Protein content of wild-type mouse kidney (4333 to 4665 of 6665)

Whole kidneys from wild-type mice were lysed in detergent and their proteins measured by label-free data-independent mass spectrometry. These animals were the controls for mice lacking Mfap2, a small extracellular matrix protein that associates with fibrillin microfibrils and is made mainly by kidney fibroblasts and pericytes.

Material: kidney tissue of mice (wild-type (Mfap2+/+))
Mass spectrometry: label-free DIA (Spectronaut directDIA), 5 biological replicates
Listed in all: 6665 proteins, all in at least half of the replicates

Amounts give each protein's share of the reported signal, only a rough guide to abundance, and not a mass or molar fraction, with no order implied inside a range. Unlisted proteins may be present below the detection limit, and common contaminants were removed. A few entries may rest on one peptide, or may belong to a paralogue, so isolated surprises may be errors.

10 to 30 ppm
{"Symbol": "Aaas", "Accession": "P58742"}
{"Symbol": "Adam17", "Accession": "Q9Z0F8"}
{"Symbol": "Agpat2", "Accession": "Q8K3K7"}
{"Symbol": "Alg2", "Accession": "Q9DBE8"}
{"Symbol": "Alg9", "Accession": "Q8VDI9"}
{"Symbol": "Alkbh6", "Accession": "Q8K2U2"}
{"Symbol": "Anks3", "Accession": "Q9CZK6"}
{"Symbol": "Apom", "Accession": "Q9Z1R3"}
{"Symbol": "Arb2a", "Accession": "Q3TNH5"}
{"Symbol": "Arfgap1", "Accession": "Q9EPJ9"}
{"Symbol": "Arih2", "Accession": "Q9Z1K6"}
{"Symbol": "Arl6ip6", "Accession": "Q8BH07"}
{"Symbol": "Asah2", "Accession": "Q9JHE3"}
{"Symbol": "Asap2", "Accession": "Q7SIG6"}
{"Symbol": "Ascc1", "Accession": "Q9D8Z1"}
{"Symbol": "Ascc3", "Accession": "E9PZJ8"}
{"Symbol": "Atp11c", "Accession": "Q9QZW0"}
{"Symbol": "Atp1a3", "Accession": "Q6PIC6"}
{"Symbol": "B3gat3", "Accession": "P58158"}
{"Symbol": "B4galt5/B4galt6", "Accession": "Q9JMK0"}
{"Symbol": "Babam2", "Accession": "Q8K3W0"}
{"Symbol": "Bag4", "Accession": "Q8CI61"}
{"Symbol": "Bcr", "Accession": "Q6PAJ1"}
{"Symbol": "Bnip3l", "Accession": "Q9Z2F7"}
{"Symbol": "Bst2", "Accession": "Q8R2Q8"}
{"Symbol": "Calcoco1", "Accession": "Q8CGU1"}
{"Symbol": "Cbfb", "Accession": "Q08024"}
{"Symbol": "Ccdc186", "Accession": "Q8C9S4"}
{"Symbol": "Ccdc91", "Accession": "Q9D8L5"}
{"Symbol": "Ccser2", "Accession": "Q3UHI0"}
{"Symbol": "Cdc16", "Accession": "Q8R349"}
{"Symbol": "Cdc27", "Accession": "A2A6Q5"}
{"Symbol": "Cdc42ep4", "Accession": "Q9JM96"}
{"Symbol": "Cdcp1", "Accession": "Q5U462"}
{"Symbol": "Cdh5", "Accession": "P55284"}
{"Symbol": "Cep170b", "Accession": "Q80U49"}
{"Symbol": "Cfdp1", "Accession": "O88271"}
{"Symbol": "Cggbp1", "Accession": "Q8BHG9"}
{"Symbol": "Chchd7", "Accession": "Q8K2Q5"}
{"Symbol": "Cherp", "Accession": "Q8CGZ0"}
{"Symbol": "Chia", "Accession": "Q91XA9"}
{"Symbol": "Chm", "Accession": "Q9QXG2"}
{"Symbol": "Ciao1", "Accession": "Q99KN2"}
{"Symbol": "Clcc1", "Accession": "Q99LI2"}
{"Symbol": "Clk3", "Accession": "O35492"}
{"Symbol": "Cnot10", "Accession": "Q8BH15"}
{"Symbol": "Cog2", "Accession": "Q921L5"}
{"Symbol": "Cog3", "Accession": "Q8CI04"}
{"Symbol": "Cog8", "Accession": "Q9JJA2"}
{"Symbol": "Cpeb4/Cpeb3/Cpeb2", "Accession": "Q7TN98"}
{"Symbol": "Custos", "Accession": "Q3UY34"}
{"Symbol": "Cwc27", "Accession": "Q3TKY6"}
{"Symbol": "Cyba", "Accession": "Q61462"}
{"Symbol": "Cyp2j6", "Accession": "O54750"}
{"Symbol": "Daam1", "Accession": "Q8BPM0"}
{"Symbol": "Dcn", "Accession": "P28654"}
{"Symbol": "Dcun1d5", "Accession": "Q9CXV9"}
{"Symbol": "Ddr1", "Accession": "Q03146"}
{"Symbol": "Ddx41", "Accession": "Q91VN6"}
{"Symbol": "Deptor", "Accession": "Q570Y9"}
{"Symbol": "Dnaaf5", "Accession": "B9EJR8"}
{"Symbol": "Dnajb12", "Accession": "Q9QYI4"}
{"Symbol": "Dock5", "Accession": "B2RY04"}
{"Symbol": "Dph2", "Accession": "Q9CR25"}
{"Symbol": "Dus3l", "Accession": "Q91XI1"}
{"Symbol": "Dusp23", "Accession": "Q6NT99"}
{"Symbol": "Eloa", "Accession": "Q8CB77"}
{"Symbol": "Elp3", "Accession": "Q9CZX0"}
{"Symbol": "Emc10", "Accession": "Q3TAS6"}
{"Symbol": "Emilin1", "Accession": "Q99K41"}
{"Symbol": "Eml3", "Accession": "Q8VC03"}
{"Symbol": "Epha2", "Accession": "Q03145"}
{"Symbol": "Eps8l1", "Accession": "Q8R5F8"}
{"Symbol": "Ercc2", "Accession": "O08811"}
{"Symbol": "Esam", "Accession": "Q925F2"}
{"Symbol": "Esrp2", "Accession": "Q8K0G8"}
{"Symbol": "Evi5", "Accession": "P97366"}
{"Symbol": "Evpl", "Accession": "Q9D952"}
{"Symbol": "Exoc5", "Accession": "Q3TPX4"}
{"Symbol": "Exoc6", "Accession": "Q8R313"}
{"Symbol": "Exoc6b", "Accession": "A6H5Z3"}
{"Symbol": "Exosc10", "Accession": "P56960"}
{"Symbol": "Exosc9", "Accession": "Q9JHI7"}
{"Symbol": "Fam174b", "Accession": "Q8K064"}
{"Symbol": "Farp2", "Accession": "Q91VS8"}
{"Symbol": "Fastkd2", "Accession": "Q922E6"}
{"Symbol": "Fdx1", "Accession": "P46656"}
{"Symbol": "Fgd4", "Accession": "Q91ZT5"}
{"Symbol": "Fgd5", "Accession": "Q80UZ0"}
{"Symbol": "Fmr1", "Accession": "P35922"}
{"Symbol": "Fn3k", "Accession": "Q9ER35"}
{"Symbol": "Fndc3a", "Accession": "Q8BX90"}
{"Symbol": "Folr1", "Accession": "P35846"}
{"Symbol": "Fpgs", "Accession": "P48760"}
{"Symbol": "Frmd8", "Accession": "Q3UFK8"}
{"Symbol": "FRRS1", "Accession": "Q8K385"}
{"Symbol": "Ftl1", "Accession": "P29391"}
{"Symbol": "Fuca2", "Accession": "Q99KR8"}
{"Symbol": "Fut8", "Accession": "Q9WTS2"}
{"Symbol": "Fxyd1", "Accession": "Q9Z239"}
{"Symbol": "Gab1", "Accession": "Q9QYY0"}
{"Symbol": "Gabpa", "Accession": "Q00422"}
{"Symbol": "Gatc", "Accession": "Q8CBY0"}
{"Symbol": "Ggh", "Accession": "Q9Z0L8"}
{"Symbol": "Git2", "Accession": "Q9JLQ2"}
{"Symbol": "Gnaz", "Accession": "O70443"}
{"Symbol": "Gnb3", "Accession": "Q61011"}
{"Symbol": "Gnpda2", "Accession": "Q9CRC9"}
{"Symbol": "Golt1a", "Accession": "Q9DCQ3"}
{"Symbol": "Gpld1", "Accession": "O70362"}
{"Symbol": "Gpx6", "Accession": "Q91WR8"}
{"Symbol": "Grwd1", "Accession": "Q810D6"}
{"Symbol": "Gtf3c1", "Accession": "Q8K284"}
{"Symbol": "Gtpbp3", "Accession": "Q923K4"}
{"Symbol": "Guca2b", "Accession": "O09051"}
{"Symbol": "Hdac1", "Accession": "O09106"}
{"Symbol": "Hdac2", "Accession": "P70288"}
{"Symbol": "Hfm1", "Accession": "D3Z4R1"}
{"Symbol": "Ighg2b", "Accession": "P01867"}
{"Symbol": "Il13ra1", "Accession": "O09030"}
{"Symbol": "Il1rap", "Accession": "Q61730"}
{"Symbol": "Impact", "Accession": "O55091"}
{"Symbol": "Irag1", "Accession": "Q9WUX5"}
{"Symbol": "Jmjd8", "Accession": "Q3TA59"}
{"Symbol": "Jpt2", "Accession": "Q6PGH2"}
{"Symbol": "Kiaa2013", "Accession": "Q91X21"}
{"Symbol": "Kifbp", "Accession": "Q6ZPU9"}
{"Symbol": "Kpna2", "Accession": "P52293"}
{"Symbol": "Lgalsl", "Accession": "Q8VED9"}
{"Symbol": "Llph", "Accession": "Q9D945"}
{"Symbol": "Lmf2", "Accession": "Q8C3X8"}
{"Symbol": "Lnpk", "Accession": "Q7TQ95"}
{"Symbol": "Lpin1", "Accession": "Q91ZP3"}
{"Symbol": "Lsp1", "Accession": "P19973"}
{"Symbol": "Lyn", "Accession": "P25911"}
{"Symbol": "Macir", "Accession": "Q8VEB3"}
{"Symbol": "Mad1l1", "Accession": "Q9WTX8"}
{"Symbol": "Magi2", "Accession": "Q9WVQ1"}
{"Symbol": "Man1b1", "Accession": "A2AJ15"}
{"Symbol": "Mbl2", "Accession": "P41317"}
{"Symbol": "Mblac2", "Accession": "Q8BL86"}
{"Symbol": "Mcm3ap", "Accession": "Q9WUU9"}
{"Symbol": "Mfsd1", "Accession": "Q9DC37"}
{"Symbol": "Mgll", "Accession": "O35678"}
{"Symbol": "Mib1", "Accession": "Q80SY4"}
{"Symbol": "Miga2", "Accession": "Q8BK03"}
{"Symbol": "Mindy2", "Accession": "Q6PDI6"}
{"Symbol": "Mospd1", "Accession": "Q8VEL0"}
{"Symbol": "Mrpl20", "Accession": "Q9CQL4"}
{"Symbol": "Mrpl30", "Accession": "Q9D7N6"}
{"Symbol": "Mrpl42", "Accession": "Q9CPV3"}
{"Symbol": "Mthfd2", "Accession": "P18155"}
{"Symbol": "Mtmr1", "Accession": "Q9Z2C4"}
{"Symbol": "Mtss1", "Accession": "Q8R1S4"}
{"Symbol": "Muc1", "Accession": "Q02496"}
{"Symbol": "Nat10", "Accession": "Q8K224"}
{"Symbol": "Nbeal2", "Accession": "Q6ZQA0"}
{"Symbol": "Nfkb1", "Accession": "P25799"}
{"Symbol": "Nhlrc3", "Accession": "Q8CCH2"}
{"Symbol": "Noa1", "Accession": "Q9JJG9"}
{"Symbol": "Nol9", "Accession": "Q3TZX8"}
{"Symbol": "Npc1", "Accession": "O35604"}
{"Symbol": "Nudcd1", "Accession": "Q6PIP5"}
{"Symbol": "Nutf2", "Accession": "P61971"}
{"Symbol": "Oas1a", "Accession": "P11928"}
{"Symbol": "Obp1a", "Accession": "Q9D3H2"}
{"Symbol": "Ostc", "Accession": "Q78XF5"}
{"Symbol": "Otud7b", "Accession": "B2RUR8"}
{"Symbol": "Oxa1l", "Accession": "Q8BGA9"}
{"Symbol": "Oxld1", "Accession": "Q9CR10"}
{"Symbol": "P2rx4", "Accession": "Q9JJX6"}
{"Symbol": "P4ha1", "Accession": "Q60715"}
{"Symbol": "Pacs1", "Accession": "Q8K212"}
{"Symbol": "Papola", "Accession": "Q61183"}
{"Symbol": "Parn", "Accession": "Q8VDG3"}
{"Symbol": "Parp1", "Accession": "P11103"}
{"Symbol": "Pcbp3", "Accession": "P57722"}
{"Symbol": "Pcyox1l", "Accession": "Q8C7K6"}
{"Symbol": "Pde4dip", "Accession": "Q80YT7"}
{"Symbol": "Pdlim7", "Accession": "Q3TJD7"}
{"Symbol": "Pdp1", "Accession": "Q3UV70"}
{"Symbol": "Pdzd8", "Accession": "B9EJ80"}
{"Symbol": "Pex13", "Accession": "Q9D0K1"}
{"Symbol": "Phf5a", "Accession": "P83870"}
{"Symbol": "Phykpl", "Accession": "Q8R1K4"}
{"Symbol": "Pin1", "Accession": "Q9QUR7"}
{"Symbol": "Pip4p1", "Accession": "Q3TWL2"}
{"Symbol": "Pisd", "Accession": "Q8BSF4"}
{"Symbol": "Plcg1", "Accession": "Q62077"}
{"Symbol": "Plcl1", "Accession": "Q3USB7"}
{"Symbol": "Plekhf1", "Accession": "Q3TB82"}
{"Symbol": "Plekhf2", "Accession": "Q91WB4"}
{"Symbol": "Plekho2", "Accession": "Q8K124"}
{"Symbol": "Poglut2", "Accession": "Q9JHP7"}
{"Symbol": "Poldip3", "Accession": "Q8BG81"}
{"Symbol": "Ppwd1", "Accession": "Q8CEC6"}
{"Symbol": "Prkcz", "Accession": "Q02956"}
{"Symbol": "Prkd2", "Accession": "Q8BZ03"}
{"Symbol": "Prorsd1", "Accession": "Q9D820"}
{"Symbol": "Psen2", "Accession": "Q61144"}
{"Symbol": "Psmb9", "Accession": "P28076"}
{"Symbol": "Psmd8", "Accession": "Q9CX56"}
{"Symbol": "Pstk", "Accession": "Q8BP74"}
{"Symbol": "Ptcd2", "Accession": "Q8R3K3"}
{"Symbol": "Ptp4a2", "Accession": "O70274"}
{"Symbol": "Ptpn2", "Accession": "Q06180"}
{"Symbol": "Ptprc", "Accession": "P06800"}
{"Symbol": "Ptprd", "Accession": "Q64487"}
{"Symbol": "Ptprj", "Accession": "Q64455"}
{"Symbol": "Pttg1ip", "Accession": "Q8R143"}
{"Symbol": "Pxn", "Accession": "Q8VI36"}
{"Symbol": "Q8C3W1", "Accession": "Q8C3W1"}
{"Symbol": "Q9D937", "Accession": "Q9D937"}
{"Symbol": "Qrich1", "Accession": "Q3UA37"}
{"Symbol": "Qtrt2", "Accession": "B8ZXI1"}
{"Symbol": "Rab31", "Accession": "Q921E2"}
{"Symbol": "Rabepk", "Accession": "Q8VCH5"}
{"Symbol": "Rad50", "Accession": "P70388"}
{"Symbol": "Ralgapa2", "Accession": "A3KGS3"}
{"Symbol": "Rbm26", "Accession": "Q6NZN0"}
{"Symbol": "Rbm42", "Accession": "Q91V81"}
{"Symbol": "Rbm5", "Accession": "Q91YE7"}
{"Symbol": "Rcl1", "Accession": "Q9JJT0"}
{"Symbol": "Rffl", "Accession": "Q6ZQM0"}
{"Symbol": "Rhod", "Accession": "P97348"}
{"Symbol": "Rilpl2", "Accession": "Q99LE1"}
{"Symbol": "Riok3", "Accession": "Q9DBU3"}
{"Symbol": "Rnase4", "Accession": "Q9JJH1"}
{"Symbol": "Rnaseh1", "Accession": "O70338"}
{"Symbol": "Rnf25", "Accession": "Q9QZR0"}
{"Symbol": "Rpa1", "Accession": "Q8VEE4"}
{"Symbol": "Rpa3", "Accession": "Q9CQ71"}
{"Symbol": "Rpl22l1", "Accession": "Q9D7S7"}
{"Symbol": "Rps6ka4", "Accession": "Q9Z2B9"}
{"Symbol": "Rptor", "Accession": "Q8K4Q0"}
{"Symbol": "Rraga", "Accession": "Q80X95"}
{"Symbol": "Rrs1", "Accession": "Q9CYH6"}
{"Symbol": "Rusf1", "Accession": "Q91W34"}
{"Symbol": "Rwdd1", "Accession": "Q9CQK7"}
{"Symbol": "Saa4", "Accession": "P31532"}
{"Symbol": "Sarg", "Accession": "Q8BI29"}
{"Symbol": "Scel", "Accession": "Q9EQG3"}
{"Symbol": "Seh1l", "Accession": "Q8R2U0"}
{"Symbol": "Setd7", "Accession": "Q8VHL1"}
{"Symbol": "Sfr1", "Accession": "Q8BP27"}
{"Symbol": "Sft2d2", "Accession": "Q8VD57"}
{"Symbol": "Shb", "Accession": "Q6PD21"}
{"Symbol": "Sin3a", "Accession": "Q60520"}
{"Symbol": "Slain2", "Accession": "Q8CI08"}
{"Symbol": "Slc12a6", "Accession": "Q924N4"}
{"Symbol": "Slc16a13", "Accession": "Q8CE94"}
{"Symbol": "Slc16a4", "Accession": "Q8R0M8"}
{"Symbol": "Slc17a5", "Accession": "Q8BN82"}
{"Symbol": "Slc1a4", "Accession": "O35874"}
{"Symbol": "Slc25a40", "Accession": "Q8BGP6"}
{"Symbol": "Slc35g1", "Accession": "Q8BY79"}
{"Symbol": "Slc38a7", "Accession": "Q8BWH0"}
{"Symbol": "Slc6a8", "Accession": "Q8VBW1"}
{"Symbol": "Slc7a13", "Accession": "Q91WN3"}
{"Symbol": "Smarca5", "Accession": "Q91ZW3"}
{"Symbol": "Smyd5", "Accession": "Q3TYX3"}
{"Symbol": "Snf8", "Accession": "Q9CZ28"}
{"Symbol": "Snw1", "Accession": "Q9CSN1"}
{"Symbol": "Sowahc", "Accession": "Q8C0J6"}
{"Symbol": "Spag7", "Accession": "Q7TNE3"}
{"Symbol": "Specc1l", "Accession": "Q2KN98"}
{"Symbol": "Srpk2", "Accession": "O54781"}
{"Symbol": "Srsf10", "Accession": "Q9R0U0"}
{"Symbol": "Srsf6", "Accession": "Q3TWW8"}
{"Symbol": "Stag1", "Accession": "Q9D3E6"}
{"Symbol": "Stard3nl", "Accession": "Q9DCI3"}
{"Symbol": "Stard7", "Accession": "Q8R1R3"}
{"Symbol": "Stim1", "Accession": "P70302"}
{"Symbol": "Stk11", "Accession": "Q9WTK7"}
{"Symbol": "Stk3", "Accession": "Q9JI10"}
{"Symbol": "Stk38l", "Accession": "Q7TSE6"}
{"Symbol": "Stom", "Accession": "P54116"}
{"Symbol": "Sub1", "Accession": "P11031"}
{"Symbol": "Sult3a1", "Accession": "O35403"}
{"Symbol": "Supt6h", "Accession": "Q62383"}
{"Symbol": "Syngr1", "Accession": "O55100"}
{"Symbol": "Tars2", "Accession": "Q3UQ84"}
{"Symbol": "Tbk1", "Accession": "Q9WUN2"}
{"Symbol": "Tex2", "Accession": "Q6ZPJ0"}
{"Symbol": "Tgfb1i1", "Accession": "Q62219"}
{"Symbol": "Tgtp2/Tgtp1", "Accession": "Q3T9E4"}
{"Symbol": "Thoc5", "Accession": "Q8BKT7"}
{"Symbol": "Thsd7a", "Accession": "Q69ZU6"}
{"Symbol": "Tmem176a", "Accession": "Q9DCS1"}
{"Symbol": "Tmem177", "Accession": "Q8BPE4"}
{"Symbol": "Tmem192", "Accession": "Q9CXT7"}
{"Symbol": "Tmem208", "Accession": "Q9CR96"}
{"Symbol": "Tmem245", "Accession": "B1AZA5"}
{"Symbol": "Tmem51", "Accession": "Q99LG1"}
{"Symbol": "Tnfaip2", "Accession": "Q61333"}
{"Symbol": "Tomm20", "Accession": "Q9DCC8"}
{"Symbol": "Tor1a", "Accession": "Q9ER39"}
{"Symbol": "Tprkb", "Accession": "Q8QZZ7"}
{"Symbol": "Trappc13", "Accession": "Q3TIR1"}
{"Symbol": "Tsr1", "Accession": "Q5SWD9"}
{"Symbol": "Ttc27", "Accession": "Q8CD92"}
{"Symbol": "Ttc39b", "Accession": "Q8BYY4"}
{"Symbol": "Ttc7b", "Accession": "E9Q6P5"}
{"Symbol": "Tuba8", "Accession": "Q9JJZ2"}
{"Symbol": "Tut4", "Accession": "B2RX14"}
{"Symbol": "Txndc15", "Accession": "Q6P6J9"}
{"Symbol": "Tyw5", "Accession": "A2RSX7"}
{"Symbol": "Uaca", "Accession": "Q8CGB3"}
{"Symbol": "Ube2l6", "Accession": "Q9QZU9"}
{"Symbol": "Ube2q1", "Accession": "Q7TSS2"}
{"Symbol": "Ube2v2", "Accession": "Q9D2M8"}
{"Symbol": "Ubiad1", "Accession": "Q9DC60"}
{"Symbol": "Ubl4a", "Accession": "P21126"}
{"Symbol": "Ubr5", "Accession": "Q80TP3"}
{"Symbol": "Uqcc3", "Accession": "Q8K2T4"}
{"Symbol": "Use1", "Accession": "Q9CQ56"}
{"Symbol": "Usp34", "Accession": "Q6ZQ93"}
{"Symbol": "Usp46", "Accession": "P62069"}
{"Symbol": "Usp6nl", "Accession": "Q80XC3"}
{"Symbol": "Usp8", "Accession": "Q80U87"}
{"Symbol": "Vipas39", "Accession": "Q8BGQ1"}
{"Symbol": "Vps54", "Accession": "Q5SPW0"}
{"Symbol": "Wdr18", "Accession": "Q4VBE8"}
{"Symbol": "Wdr44", "Accession": "Q6NVE8"}
{"Symbol": "Xpot", "Accession": "Q9CRT8"}
{"Symbol": "Yy1", "Accession": "Q00899"}
{"Symbol": "Zc3hc1", "Accession": "Q80YV2"}
{"Symbol": "Zfp91", "Accession": "Q62511"}
{"Symbol": "Zfyve26", "Accession": "Q5DU37"}
{"Symbol": "Zhx3", "Accession": "Q8C0Q2"}
{"Symbol": "Znf326", "Accession": "O88291"}
{"Symbol": "Znf512", "Accession": "Q69Z99"}
{"Symbol": "Znf706", "Accession": "Q9D115"}